Polar metabolites and lipids in liver of ad libitum-fed wild-type mice (HILIC, positive ion mode)

Livers were taken from adult wild-type mice fed freely and extracted in cold methanol, acetonitrile and water. The polar extract was analysed by hydrophilic-interaction liquid chromatography and mass spectrometry in positive ion mode. These mice are the reference group for a study of how switching to intermittent fasting affects the liver.

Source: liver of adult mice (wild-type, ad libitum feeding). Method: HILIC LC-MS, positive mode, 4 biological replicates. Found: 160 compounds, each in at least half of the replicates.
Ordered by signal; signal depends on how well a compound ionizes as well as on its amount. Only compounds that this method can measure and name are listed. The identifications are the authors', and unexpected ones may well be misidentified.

- Betaine
- Nicotinamide
- Carnitine
- Glycerophosphocholine
- Choline
- CAR 2:0
- Creatine
- Glutathione
- LPC 16:0
- Phosphocholine
- Hypoxanthine
- Urea
- PC 16:0_18:2
- LPC 18:0
- Glutamine
- CAR 3:0
- PC 18:2_18:2
- Stachydrine
- Histidine
- PC 16:0_22:6
- Alanine
- Ergothioneine
- Trigonelline
- AMP
- Adenosine
- CAR 4:0
- Glutamic acid
- LPC 18:1
- Thiamine
- Leucine
- Deoxycarnitine
- PC 18:0_18:2
- Inosine
- CAR 4:0;OH
- Lysine
- CAR 5:0
- Taurine
- Creatinine
- TMAO
- 4-Guanidinobutyric acid
- 1-Methylhistidine
- N6,N6,N6-Trimethyllysine
- N-Acetylhistidine
- Proline
- Isoleucine
- N-Methylalanine
- Dimethylarginine
- Phenylalanine
- S-Adenosylhomocysteine
- LPE 16:0
- Ala-Gln
- PC 16:0_20:5
- Ornithine
- Pantothenic acid
- PE 16:0_20:4
- SM 34:1;O2
- ADP-ribose
- LPE 18:1
- LPC 17:0
- Histamine
- 5'-Methylthioadenosine
- LPE 18:0
- Ophthalmic acid
- UMP
- PC 20:4_20:4
- Taurocholic acid
- PC 16:0_16:0
- PC 18:1_14:0
- CAR 6:0
- Betaine aldehyde
- GMP
- IMP
- Aspartic acid
- Hypotaurine
- CDP-choline
- Threonine
- 1-Methylhistamine
- Glutathione disulfide
- PE 16:0_18:2
- 3-Methylhistidine
- PC 16:1_16:1
- Methionine
- UDP-N-acetylglucosamine
- 3-Dehydrocarnitine
- gamma-Glutamylcysteine
- PS 18:0_22:6
- Guanidinosuccinic acid
- Sarcosine
- Glutarylcarnitine
- Tryptophan
- Serine
- CAR 16:0
- Tauroursodeoxycholic acid
- Maltose
- Alanyl-lysine
- Adenine
- Arginyl-tyrosine
- Arginyl-alanine
- NAD+
- N-Monomethylarginine
- Val-Arg
- N6,N6-Dimethyllysine
- Thiamine monophosphate
- CAR 18:0
- Ser-Arg
- CAR 18:2
- CAR 5:0;OH
- CAR 18:1
- Maltotriose
- Gln-Ala
- PS 16:0_20:4
- Oxindole
- LPC O-16:0
- Xanthosine
- S-Adenosylmethionine
- LPC O-18:1
- Glucose 6-phosphate
- Gln-Thr
- Protoporphyrin IX
- Ethanolamine
- Adipoylcarnitine
- N1-Methyl-2-pyridone-5-carboxamide
- Tyrosine
- Gln-Gly
- Carnosine
- LPA 16:0
- MG 20:4
- Citrulline
- CAR 20:4
- N-Acetylhistamine
- 1-Methyladenosine
- N-Methyllysine
- Nicotinamide riboside
- N-Acetyllactosamine
- Riboflavin
- Histidyl-Alanine
- Arginine
- N6-Acetyllysine
- Pipecolic acid
- Pyridoxamine
- N-Methylproline
- Serotonin
- Glucose 1-phosphate
- N-alpha-Acetyllysine
- CMP
- Cytosine
- FAD
- Putrescine
- N-Acetylglutamine
- 3-Guanidinopropionic acid
- Uracil
- CAR 8:0
- 4-Pyridoxic acid
- Cystathionine
- Imidazoleacetic acid
- CAR 10:0
- 3-Methylglutarylcarnitine
- CAR 14:0
- Glycocholic acid
- Equol

Betaine, nicotinamide, carnitine and choline-related compounds (glycerophosphocholine, choline) give the strongest signals, as expected for a tissue active in one-carbon and lipid metabolism. Equol is made by gut bacteria from soy isoflavones in the diet. Signal intensity depends on how well each compound ionizes, so ranks across different compounds are only approximate.